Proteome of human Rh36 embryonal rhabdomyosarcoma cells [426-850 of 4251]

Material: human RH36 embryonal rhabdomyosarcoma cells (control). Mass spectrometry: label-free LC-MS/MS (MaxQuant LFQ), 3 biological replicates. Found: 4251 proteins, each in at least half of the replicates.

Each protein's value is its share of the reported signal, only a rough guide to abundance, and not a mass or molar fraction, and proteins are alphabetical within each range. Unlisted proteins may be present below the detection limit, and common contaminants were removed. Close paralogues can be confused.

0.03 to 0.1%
gene,accession,protein_name
ADAR,P55265,Double-stranded RNA-specific adenosine deaminase
ANXA7,P20073,Annexin A7
ATAD3A,Q9NVI7,ATPase family AAA domain-containing protein 3A
ATP2B1,P20020,Plasma membrane calcium-transporting ATPase 1
ATP5F1E/ATP5F1EP2,P56381,"ATP synthase F(1) complex subunit epsilon, mitochondrial"
ATP5PF,P18859,"ATP synthase peripheral stalk subunit F6, mitochondrial"
BCLAF1,Q9NYF8,Bcl-2-associated transcription factor 1
BSG,P35613,Basigin
CACNA2D1,P54289,Voltage-dependent calcium channel subunit alpha-2/delta-1
CAPZB,P47756,F-actin-capping protein subunit beta
CBX3,Q13185,Chromobox protein homolog 3
CCAR2,Q8N163,Cell cycle and apoptosis regulator protein 2
CCDC47,Q96A33,PAT complex subunit CCDC47
CDC42,P60953,Cell division control protein 42 homolog
CDH11,P55287,Cadherin-11
CELF2,O95319,CUGBP Elav-like family member 2
CHCHD2/CHCHD2P9,Q9Y6H1,Coiled-coil-helix-coiled-coil-helix domain-containing protein 2
COL18A1,P39060,Collagen alpha-1(XVIII) chain
CORO1C,Q9ULV4,Coronin-1C
COX5B,P10606,"Cytochrome c oxidase subunit 5B, mitochondrial"
CSE1L,P55060,Exportin-2
CTNNA1,P35221,Catenin alpha-1
CYB5R1,Q9UHQ9,NADH-cytochrome b5 reductase 1
DBN1,Q16643,Drebrin
DDX1,Q92499,ATP-dependent RNA helicase DDX1
DDX18,Q9NVP1,ATP-dependent RNA helicase DDX18
DPYSL2,Q16555,Dihydropyrimidinase-related protein 2
DYSF,O75923,Dysferlin
EEF1B2,P24534,Elongation factor 1-beta
EIF2S3/EIF2S3B,P41091,Eukaryotic translation initiation factor 2 subunit 3
EMC1,Q8N766,ER membrane protein complex subunit 1
EPRS1,P07814,Bifunctional glutamate/proline--tRNA ligase
FUS,P35637,RNA-binding protein FUS
GALNT2,Q10471,Polypeptide N-acetylgalactosaminyltransferase 2
GDI2,P50395,Rab GDP dissociation inhibitor beta
GNG12,Q9UBI6,Guanine nucleotide-binding protein G(I)/G(S)/G(O) subunit gamma-12
H1-4,P10412,Histone H1.4
HDAC2,Q92769,Histone deacetylase 2
HDLBP,Q00341,Vigilin
HEATR1,Q9H583,HEAT repeat-containing protein 1
HINT2,Q9BX68,Adenosine 5'-monophosphoramidase HINT2
HMGB2,P26583,High mobility group protein B2
HNRNPA0,Q13151,Heterogeneous nuclear ribonucleoprotein A0
HSPA4,P34932,Heat shock 70 kDa protein 4
IARS1,P41252,"Isoleucine--tRNA ligase, cytoplasmic"
IGF2BP1,Q9NZI8,Insulin-like growth factor 2 mRNA-binding protein 1
ITGB1,P05556,Integrin beta-1
JSRP1,Q96MG2,Junctional sarcoplasmic reticulum protein 1
L1CAM,P32004,Neural cell adhesion molecule L1
LARS1,Q9P2J5,"Leucine--tRNA ligase, cytoplasmic"
LETM1,O95202,Mitochondrial proton/calcium exchanger protein
MAGOH,P61326,Protein mago nashi homolog
MCM2,P49736,DNA replication licensing factor MCM2
MCM4,P33991,DNA replication licensing factor MCM4
MCM6,Q14566,DNA replication licensing factor MCM6
MRPL12,B4DLN1,
MRRF,Q96E11,"Ribosome-recycling factor, mitochondrial"
MTHFD1L,Q6UB35,"Monofunctional C1-tetrahydrofolate synthase, mitochondrial"
MYBBP1A,Q9BQG0,Myb-binding protein 1A
MYO1B,O43795,Unconventional myosin-Ib
NAT10,Q9H0A0,RNA cytidine acetyltransferase
NDUFS1,P28331,"NADH-ubiquinone oxidoreductase 75 kDa subunit, mitochondrial"
NIPSNAP1,Q9BPW8,Protein NipSnap homolog 1
NOLC1,Q14978,Nucleolar and coiled-body phosphoprotein 1
NOP58,Q9Y2X3,Nucleolar protein 58
NUP98,P52948,Nuclear pore complex protein Nup98-Nup96
PA2G4,Q9UQ80,Proliferation-associated protein 2G4
PAICS,P22234,Bifunctional phosphoribosylaminoimidazole carboxylase/phosphoribosylaminoimidazole succinocarboxamide synthetase
PC,P11498,"Pyruvate carboxylase, mitochondrial"
PCNA,P12004,Proliferating cell nuclear antigen
PCYOX1,Q9UHG3,Prenylcysteine oxidase 1
PDCD11,Q14690,Protein RRP5 homolog
PDGFRB,P09619,Platelet-derived growth factor receptor beta
PDHA1,P08559,"Pyruvate dehydrogenase E1 component subunit alpha, somatic form, mitochondrial"
PDHB,P11177,"Pyruvate dehydrogenase E1 component subunit beta, mitochondrial"
PELP1,Q8IZL8,"Proline-, glutamic acid- and leucine-rich protein 1"
PMPCB,O75439,Mitochondrial-processing peptidase subunit beta
PPP2R1A,P30153,Serine/threonine-protein phosphatase 2A 65 kDa regulatory subunit A alpha isoform
PPT1,P50897,Palmitoyl-protein thioesterase 1
PRPF6,O94906,Pre-mRNA-processing factor 6
PTGS1,P23219,Prostaglandin G/H synthase 1
RANGAP1,P46060,Ran GTPase-activating protein 1
RCC1,P18754,Regulator of chromosome condensation
RHOC,P08134,Rho-related GTP-binding protein RhoC
RPL21,P46778,Large ribosomal subunit protein eL21
RPL23A,P62750,Large ribosomal subunit protein uL23
RPL24,P83731,Large ribosomal subunit protein eL24
RPL30,P62888,Large ribosomal subunit protein eL30
RPL35A,P18077,Large ribosomal subunit protein eL33
RPLP1,P05386,Large ribosomal subunit protein P1
RPS14,P62263,Small ribosomal subunit protein uS11
RPS21,P63220,Small ribosomal subunit protein eS21
RPS25,P62851,Small ribosomal subunit protein eS25
RPS27,P42677,Small ribosomal subunit protein eS27
RPS28,P62857,Small ribosomal subunit protein eS28
RUVBL1,Q9Y265,RuvB-like 1
RUVBL2,Q9Y230,RuvB-like 2
SAP18,O00422,Histone deacetylase complex subunit SAP18
SDHB,P21912,"Succinate dehydrogenase [ubiquinone] iron-sulfur subunit, mitochondrial"
SEC61A1,P61619,Protein transport protein Sec61 subunit alpha isoform 1
SEPTIN2,Q15019,Septin-2
SEPTIN7,Q16181,Septin-7
SF3A1,Q15459,Splicing factor 3A subunit 1
SMU1,Q2TAY7,WD40 repeat-containing protein SMU1
SNRNP70,P08621,U1 small nuclear ribonucleoprotein 70 kDa
SNRPB/SNRPN,P14678,Small nuclear ribonucleoprotein-associated proteins B and B'
SRP14,P37108,Signal recognition particle 14 kDa protein
SRPRA,P08240,Signal recognition particle receptor subunit alpha
SRPRB,Q9Y5M8,Signal recognition particle receptor subunit beta
SRRT,Q9BXP5,Serrate RNA effector molecule homolog
SRSF2,Q01130,Serine/arginine-rich splicing factor 2
SRSF3,P84103,Serine/arginine-rich splicing factor 3
SSBP1,Q04837,"Single-stranded DNA-binding protein, mitochondrial"
SSR4,P51571,Translocon-associated protein subunit delta
TMED9,Q9BVK6,Transmembrane emp24 domain-containing protein 9
TMX1,Q9H3N1,Thioredoxin-related transmembrane protein 1
TMX3,Q96JJ7,Protein disulfide-isomerase TMX3
TNPO1,Q92973,Transportin-1
TOMM70,O94826,Mitochondrial import receptor subunit TOM70
TOP2A,P11388,DNA topoisomerase 2-alpha
TXN,P10599,Thioredoxin
U2AF2,P26368,Splicing factor U2AF 65 kDa subunit
U2SURP,O15042,U2 snRNP-associated SURP motif-containing protein
UQCRH,P07919,"Cytochrome b-c1 complex subunit 6, mitochondrial"
VCL,P18206,Vinculin
XPO1,O14980,Exportin-1
YBX1,P67809,Y-box-binding protein 1

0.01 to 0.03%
gene,accession,protein_name
AASS,Q9UDR5,"Alpha-aminoadipic semialdehyde synthase, mitochondrial"
ABCD3,P28288,ATP-binding cassette sub-family D member 3
ACAD9,Q9H845,"Complex I assembly factor ACAD9, mitochondrial"
ACLY,P53396,ATP-citrate synthase
ACTN1,P12814,Alpha-actinin-1
ACTR2,P61160,Actin-related protein 2
ACTR3,P61158,Actin-related protein 3
AGK,Q53H12,"Acylglycerol kinase, mitochondrial"
AHCY,P23526,Adenosylhomocysteinase
AIFM1,O95831,"Apoptosis-inducing factor 1, mitochondrial"
ALDH2,P05091,"Aldehyde dehydrogenase, mitochondrial"
ALDH7A1,P49419,Alpha-aminoadipic semialdehyde dehydrogenase
ANP32A,P39687,Acidic leucine-rich nuclear phosphoprotein 32 family member A
ANP32B,Q92688,Acidic leucine-rich nuclear phosphoprotein 32 family member B
AP2A1,O95782,AP-2 complex subunit alpha-1
AP2B1,P63010,AP-2 complex subunit beta
ARCN1,P48444,Coatomer subunit delta
ARF1/ARF3,P84077,ADP-ribosylation factor 1
ARHGDIA,P52565,Rho GDP-dissociation inhibitor 1
ARPC2,O15144,Actin-related protein 2/3 complex subunit 2
ATL3,Q6DD88,Atlastin-3
ATP2C1,P98194,Calcium-transporting ATPase type 2C member 1
ATP5F1D,P30049,"ATP synthase F(1) complex subunit delta, mitochondrial"
ATP5MG,O75964,"ATP synthase F(0) complex subunit g, mitochondrial"
BCS1L,Q9Y276,Mitochondrial chaperone BCS1
BRIX1,Q8TDN6,Ribosome biogenesis protein BRX1 homolog
C1QBP,Q07021,"Complement component 1 Q subcomponent-binding protein, mitochondrial"
CAD,P27708,Multifunctional protein CAD
CALD1,Q05682,Caldesmon
CAND1,Q86VP6,Cullin-associated NEDD8-dissociated protein 1
CAP1,Q01518,Adenylyl cyclase-associated protein 1
CAPZA1,P52907,F-actin-capping protein subunit alpha-1
CAV1,Q03135,Caveolin-1
CAVIN1,Q6NZI2,Caveolae-associated protein 1
CD59,P13987,CD59 glycoprotein
CDC5L,Q99459,Cell division cycle 5-like protein
CEBPZ,Q03701,CCAAT/enhancer-binding protein zeta
CHERP,Q8IWX8,Calcium homeostasis endoplasmic reticulum protein
CKAP5,Q14008,Cytoskeleton-associated protein 5
CKB,P12277,Creatine kinase B-type
CLPP,Q16740,"ATP-dependent Clp protease proteolytic subunit, mitochondrial"
CLTA,P09496,Clathrin light chain A
CNN3,Q15417,Calponin-3
CNP,P09543,"2',3'-cyclic-nucleotide 3'-phosphodiesterase"
CNPY2,Q9Y2B0,Protein canopy homolog 2
COL15A1,P39059,Collagen alpha-1(XV) chain
COL5A1,P20908,Collagen alpha-1(V) chain
COL6A3,P12111,Collagen alpha-3(VI) chain
COPB1,P53618,Coatomer subunit beta
COPB2,P35606,Coatomer subunit beta'
COPG1,Q9Y678,Coatomer subunit gamma-1
COX6B1,P14854,Cytochrome c oxidase subunit 6B1
CRTAP,O75718,Cartilage-associated protein
CRYZ,Q08257,Quinone oxidoreductase
CTNNA2,P26232,Catenin alpha-2
CTNNB1,P35222,Catenin beta-1
CTNND1,O60716,Catenin delta-1
CTSB,P07858,Cathepsin B
CTSC,P53634,Dipeptidyl peptidase 1
CYP51A1,Q16850,Lanosterol 14-alpha demethylase
DAP3,P51398,Small ribosomal subunit protein mS29
DARS1,P14868,"Aspartate--tRNA ligase, cytoplasmic"
DARS2,Q6PI48,"Aspartate--tRNA ligase, mitochondrial"
DAZAP1,Q96EP5,DAZ-associated protein 1
DDX23,Q9BUQ8,Probable ATP-dependent RNA helicase DDX23
DDX39A,O00148,ATP-dependent RNA helicase DDX39A
DDX3X,O00571,ATP-dependent RNA helicase DDX3X
DLAT,P10515,"Dihydrolipoyllysine-residue acetyltransferase component of pyruvate dehydrogenase complex, mitochondrial"
DNAJC10,Q8IXB1,DnaJ homolog subfamily C member 10
DNAJC11,Q9NVH1,DnaJ homolog subfamily C member 11
DNMT1,P26358,DNA (cytosine-5)-methyltransferase 1
DPM1,O60762,Dolichol-phosphate mannosyltransferase subunit 1
EIF2S1,P05198,Eukaryotic translation initiation factor 2 subunit 1
EIF3B,P55884,Eukaryotic translation initiation factor 3 subunit B
EIF3C/EIF3CL,Q99613,Eukaryotic translation initiation factor 3 subunit C
EIF4G1,Q04637,Eukaryotic translation initiation factor 4 gamma 1
EMD,P50402,Emerin
EPB41L2,O43491,Band 4.1-like protein 2
ERLIN1,O75477,Erlin-1
ESYT2,A0FGR8,Extended synaptotagmin-2
FAF2,Q96CS3,FAS-associated factor 2
FAM162A,Q96A26,Protein FAM162A
FARSB,Q9NSD9,Phenylalanine--tRNA ligase beta subunit
FKBP8,Q14318,Peptidyl-prolyl cis-trans isomerase FKBP8
FKBP9,O95302,Peptidyl-prolyl cis-trans isomerase FKBP9
FMC1/LUC7L2,Q96HJ9,Protein FMC1 homolog
FTSJ3,Q8IY81,pre-rRNA 2'-O-ribose RNA methyltransferase FTSJ3
FUBP1,Q96AE4,Far upstream element-binding protein 1
FXR1,P51114,RNA-binding protein FXR1
G3BP1,Q13283,Ras GTPase-activating protein-binding protein 1
GATAD2A,Q86YP4,Transcriptional repressor p66-alpha
GFM1,Q96RP9,"Elongation factor G, mitochondrial"
GLG1,Q92896,Golgi apparatus protein 1
GLIPR2,Q9H4G4,Golgi-associated plant pathogenesis-related protein 1
GNAS,P63092,Guanine nucleotide-binding protein G(s) subunit alpha isoforms short
GNB2,P62879,Guanine nucleotide-binding protein G(I)/G(S)/G(T) subunit beta-2
GNS,P15586,N-acetylglucosamine-6-sulfatase
GOLGA2,Q08379,Golgin subfamily A member 2
GRPEL1,Q9HAV7,"GrpE protein homolog 1, mitochondrial"
GRSF1,Q12849,G-rich sequence factor 1
GSTK1,Q9Y2Q3,Glutathione S-transferase kappa 1
GSTP1,P09211,Glutathione S-transferase P
GTPBP4,Q9BZE4,GTP-binding protein 4
H1-0,P07305,Histone H1.0
H1-10,Q92522,Histone H1.10
HADH,Q16836,"Hydroxyacyl-coenzyme A dehydrogenase, mitochondrial"
HCFC1,P51610,Host cell factor 1
HIBADH,P31937,"3-hydroxyisobutyrate dehydrogenase, mitochondrial"
HIBCH,Q6NVY1,"3-hydroxyisobutyryl-CoA hydrolase, mitochondrial"
HM13,Q8TCT9,Signal peptide peptidase
HMOX2,P30519,Heme oxygenase 2
HNRNPUL2,Q1KMD3,Heterogeneous nuclear ribonucleoprotein U-like protein 2
HSD17B11,Q8NBQ5,Estradiol 17-beta-dehydrogenase 11
HSPA1A,V9GZ37,Heat shock 70 kDa protein 1A/1B
IDH3B,O43837,"Isocitrate dehydrogenase [NAD] subunit beta, mitochondrial"
IGF2BP3,O00425,Insulin-like growth factor 2 mRNA-binding protein 3
IKBIP,Q70UQ0,Inhibitor of nuclear factor kappa-B kinase-interacting protein
ILVBL,A1L0T0,2-hydroxyacyl-CoA lyase 2
IMPDH2,P12268,Inosine-5'-monophosphate dehydrogenase 2
INA,Q16352,Alpha-internexin
IPO5,O00410,Importin-5
IPO7,O95373,Importin-7
IQGAP1,P46940,Ras GTPase-activating-like protein IQGAP1
ITGAV,P06756,Integrin alpha-V
KIF5B,P33176,Kinesin-1 heavy chain
KLHL41,O60662,Kelch-like protein 41
LBR,Q14739,Delta(14)-sterol reductase LBR
LMAN2,Q12907,Vesicular integral-membrane protein VIP36
LRPAP1,P30533,Alpha-2-macroglobulin receptor-associated protein
LSS,P48449,Lanosterol synthase
MACROD1,Q9BQ69,ADP-ribose glycohydrolase MACROD1
MARCKS,P29966,Myristoylated alanine-rich C-kinase substrate
MCM3,P25205,DNA replication licensing factor MCM3
MCM5,P33992,DNA replication licensing factor MCM5
MCM7,P33993,DNA replication licensing factor MCM7
MCU,Q8NE86,"Calcium uniporter protein, mitochondrial"
MDH1,P40925,"Malate dehydrogenase, cytoplasmic"
MDN1,Q9NU22,Midasin
MIA3,Q5JRA6,Transport and Golgi organization protein 1 homolog
MLEC,Q14165,Malectin
MRPL17,Q9NRX2,Large ribosomal subunit protein bL17m
MRPL19,P49406,Large ribosomal subunit protein bL19m
MRPS22,P82650,Small ribosomal subunit protein mS22
MT-CO2,P00403,Cytochrome c oxidase subunit 2
MTA1,Q13330,Metastasis-associated protein MTA1
MTA2,O94776,Metastasis-associated protein MTA2
MTHFD1,P11586,"C-1-tetrahydrofolate synthase, cytoplasmic"
MTHFD2,P13995,"Bifunctional methylenetetrahydrofolate dehydrogenase/cyclohydrolase, mitochondrial"
MTREX,P42285,Exosome RNA helicase MTR4
MYH10,P35580,Myosin-10
MYL12A/MYL12B,P19105,Myosin regulatory light chain 12A
MYO1C,O00159,Unconventional myosin-Ic
NAP1L1,P55209,Nucleosome assembly protein 1-like 1
NCAM1,P13591,Neural cell adhesion molecule 1
NCBP1,Q09161,Nuclear cap-binding protein subunit 1
NDUFA13,Q9P0J0,NADH dehydrogenase [ubiquinone] 1 alpha subcomplex subunit 13
NDUFS2,O75306,"NADH dehydrogenase [ubiquinone] iron-sulfur protein 2, mitochondrial"
NDUFS3,O75489,"NADH dehydrogenase [ubiquinone] iron-sulfur protein 3, mitochondrial"
NOC2L,Q9Y3T9,Nucleolar complex protein 2 homolog
NOL10,Q9BSC4,Nucleolar protein 10
NOL6,Q9H6R4,Nucleolar protein 6
NOP2,P46087,28S rRNA (cytosine(4447)-C(5))-methyltransferase
NSF,P46459,Vesicle-fusing ATPase
NUDT21,O43809,Cleavage and polyadenylation specificity factor subunit 5
NUP133,Q8WUM0,Nuclear pore complex protein Nup133
NUP153,P49790,Nuclear pore complex protein Nup153
NUP160,Q12769,Nuclear pore complex protein Nup160
NUP210,Q8TEM1,Nuclear pore membrane glycoprotein 210
NUP214,P35658,Nuclear pore complex protein Nup214
NXF1,Q9UBU9,Nuclear RNA export factor 1
OLA1,Q9NTK5,Obg-like ATPase 1
OXCT1,P55809,"Succinyl-CoA:3-ketoacid coenzyme A transferase 1, mitochondrial"
P4HA2,O15460,Prolyl 4-hydroxylase subunit alpha-2
PABPC4,Q13310,Polyadenylate-binding protein 4
PABPN1/BCL2L2,Q86U42,Polyadenylate-binding protein 2
PBXIP1,Q96AQ6,Pre-B-cell leukemia transcription factor-interacting protein 1
PCBP2,Q15366,Poly(rC)-binding protein 2
PDCD6,O75340,Programmed cell death protein 6
PGAM5,Q96HS1,"Serine/threonine-protein phosphatase PGAM5, mitochondrial"
PGD,P52209,"6-phosphogluconate dehydrogenase, decarboxylating"
PGRMC1,O00264,Membrane-associated progesterone receptor component 1
PHF5A,Q7RTV0,PHD finger-like domain-containing protein 5A
PLIN3,O60664,Perilipin-3
PLOD2,O00469,"Procollagen-lysine,2-oxoglutarate 5-dioxygenase 2"
PNN,Q9H307,Pinin
POFUT1,Q9H488,GDP-fucose protein O-fucosyltransferase 1
POGLUT3,Q7Z4H8,Protein O-glucosyltransferase 3
POLDIP3,Q9BY77,Polymerase delta-interacting protein 3
POLR2B,P30876,DNA-directed RNA polymerase II subunit RPB2
PPIF,P30405,"Peptidyl-prolyl cis-trans isomerase F, mitochondrial"
PRDX2,P32119,Peroxiredoxin-2
PRDX5,P30044,"Peroxiredoxin-5, mitochondrial"
PRXL2A,Q9BRX8,Peroxiredoxin-like 2A
PSIP1,O75475,PC4 and SFRS1-interacting protein
PSMA1,P25786,Proteasome subunit alpha type-1
PSMA3,P25788,Proteasome subunit alpha type-3
PSMA6,P60900,Proteasome subunit alpha type-6
PSMB2,P49721,Proteasome subunit beta type-2
PSMC2,P35998,26S proteasome regulatory subunit 7
PSMD1,Q99460,26S proteasome non-ATPase regulatory subunit 1
PSMD11,O00231,26S proteasome non-ATPase regulatory subunit 11
PSMD2,Q13200,26S proteasome non-ATPase regulatory subunit 2
PSMD3,O43242,26S proteasome non-ATPase regulatory subunit 3
PSPC1,Q8WXF1,Paraspeckle component 1
PTGES2,Q9H7Z7,Prostaglandin E synthase 2
PTGES3,Q15185,Prostaglandin E synthase 3
PYCR1,P32322,"Pyrroline-5-carboxylate reductase 1, mitochondrial"
PYGL,P06737,"Glycogen phosphorylase, liver form"
QSOX2,Q6ZRP7,Sulfhydryl oxidase 2
RAB18,Q9NP72,Ras-related protein Rab-18
RAB1B/RAB1C,Q9H0U4,Ras-related protein Rab-1B
RAB5C,P51148,Ras-related protein Rab-5C
RAC1/RAC2,P63000,Ras-related C3 botulinum toxin substrate 1
RAE1,P78406,mRNA export factor RAE1
RALA,P11233,Ras-related protein Ral-A
RARS1,P54136,"Arginine--tRNA ligase, cytoplasmic"
RBM25,P49756,RNA-binding protein 25
RBM39,Q14498,RNA-binding protein 39
RBM8A,Q9Y5S9,RNA-binding protein 8A
RCC2,Q9P258,Protein RCC2
RCN2,Q14257,Reticulocalbin-2
RDH11,Q8TC12,Retinol dehydrogenase 11
RNPS1,Q15287,RNA-binding protein with serine-rich domain 1
RPL31,P62899,Large ribosomal subunit protein eL31
RPL34,P49207,Large ribosomal subunit protein eL34
RPL36,Q9Y3U8,Large ribosomal subunit protein eL36
RPL37A,P61513,Large ribosomal subunit protein eL43
RPL38,P63173,Large ribosomal subunit protein eL38
RPS15,P62841,Small ribosomal subunit protein uS19
RPS23,P62266,Small ribosomal subunit protein uS12
RPS24,P62847,Small ribosomal subunit protein eS24
RPS26/RPS26P11,P62854,Small ribosomal subunit protein eS26
RPS27A,P62979,Ubiquitin-ribosomal protein eS31 fusion protein
RPS29,P62273,Small ribosomal subunit protein uS14
RRP12,Q5JTH9,RRP12-like protein
RTCB,Q9Y3I0,RNA-splicing ligase RtcB homolog
S100A6,P06703,Protein S100-A6
SARNP,P82979,SAP domain-containing ribonucleoprotein
SARS2,Q9NP81,"Serine--tRNA ligase, mitochondrial"
SCCPDH,Q8NBX0,Saccharopine dehydrogenase-like oxidoreductase
SCFD1,Q8WVM8,Sec1 family domain-containing protein 1
SEC11A,P67812,Signal peptidase complex catalytic subunit SEC11A
SEPTIN11,Q9NVA2,Septin-11
SEPTIN9,Q9UHD8,Septin-9
SF1,Q15637,Splicing factor 1
SF3A2,Q15428,Splicing factor 3A subunit 2
SF3B6,Q9Y3B4,Splicing factor 3B subunit 6
SFXN1,Q9H9B4,Sideroflexin-1
SLC25A12,O75746,"Electrogenic aspartate/glutamate antiporter SLC25A12, mitochondrial"
SMARCC2,Q8TAQ2,SWI/SNF complex subunit SMARCC2
SMC2,O95347,Structural maintenance of chromosomes protein 2
SMCHD1,A6NHR9,Structural maintenance of chromosomes flexible hinge domain-containing protein 1
SNRNP40,Q96DI7,U5 small nuclear ribonucleoprotein 40 kDa protein
SNRPA,P09012,U1 small nuclear ribonucleoprotein A
SNRPA1,P09661,U2 small nuclear ribonucleoprotein A'
SNRPD3,P62318,Small nuclear ribonucleoprotein Sm D3
SNRPE,P62304,Small nuclear ribonucleoprotein E
SNU13,P55769,NHP2-like protein 1
SON,P18583,Protein SON
SPTLC1,O15269,Serine palmitoyltransferase 1
SRP9,P49458,Signal recognition particle 9 kDa protein
SRSF4,Q08170,Serine/arginine-rich splicing factor 4
SSRP1,Q08945,FACT complex subunit SSRP1
SUCLA2,Q9P2R7,"Succinate--CoA ligase [ADP-forming] subunit beta, mitochondrial"
SUCLG1,P53597,"Succinate--CoA ligase [ADP/GDP-forming] subunit alpha, mitochondrial"
TARDBP,Q13148,TAR DNA-binding protein 43
TBL2,Q9Y4P3,Transducin beta-like protein 2
TBRG4,Q969Z0,FAST kinase domain-containing protein 4
TCOF1,Q13428,Treacle protein
TEX10,Q9NXF1,Testis-expressed protein 10
THOC2,Q8NI27,THO complex subunit 2
TICAM2/TMED7,Q86XR7,TIR domain-containing adapter molecule 2
TIMM50,Q3ZCQ8,Mitochondrial import inner membrane translocase subunit TIM50
TKT,P29401,Transketolase
TM9SF4,Q92544,Transmembrane 9 superfamily member 4
TMED2,Q15363,Transmembrane emp24 domain-containing protein 2
TMEM109,Q9BVC6,Voltage-gated monoatomic cation channel TMEM109
TMEM33,P57088,Transmembrane protein 33
TOMM22,Q9NS69,Mitochondrial import receptor subunit TOM22 homolog
TOR1AIP1,Q5JTV8,Torsin-1A-interacting protein 1
TP53BP1,Q12888,TP53-binding protein 1
TPI1,P60174,Triosephosphate isomerase
TPT1,P13693,Translationally-controlled tumor protein
TRIM72,Q6ZMU5,Tripartite motif-containing protein 72
TRMT10C,Q7L0Y3,tRNA methyltransferase 10 homolog C
TSFM,P43897,"Elongation factor Ts, mitochondrial"
TUBA1A,Q71U36,Tubulin alpha-1A chain
TUBB8/TUBB8B,Q3ZCM7,Tubulin beta-8 chain
TXNDC12,O95881,Thioredoxin domain-containing protein 12
TXNDC5,Q8NBS9,Thioredoxin domain-containing protein 5
U2AF1/U2AF1L4,Q01081,Splicing factor U2AF 35 kDa subunit
UQCRB,P14927,Cytochrome b-c1 complex subunit 7
UQCRFS1/UQCRFS1P1,P47985,"Cytochrome b-c1 complex subunit Rieske, mitochondrial"
WDR1,O75083,WD repeat-containing protein 1
WDR18,Q9BV38,WD repeat-containing protein 18
XRN2,Q9H0D6,5'-3' exoribonuclease 2
YLPM1,P49750,YLP motif-containing protein 1
ZNF326,Q5BKZ1,DBIRD complex subunit ZNF326